romo-1 – Reactive oxygen species modulator 1, Caenorhabditis elegans

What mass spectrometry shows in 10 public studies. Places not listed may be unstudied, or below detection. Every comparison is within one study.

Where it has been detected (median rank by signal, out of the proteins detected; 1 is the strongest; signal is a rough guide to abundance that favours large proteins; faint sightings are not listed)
whole body  rank 1100 of 5100 (3 studies, 960 to 2300)
whole animal  rank 1800 of 5500 (2 studies, 1700 to 2000)
intestine  rank 1200 of 2100 (1 study)
gonad  rank 1300 of 2500 (1 study)
whole organism  rank 1800 of 4300 (2 studies, 1600 to 2100)
young adult  rank 3700 of 5400 (1 study)

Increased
adult day 10 vs adult day 5, in single whole adult Caenorhabditis elegans worms: quantified only in Day 10 (n=10)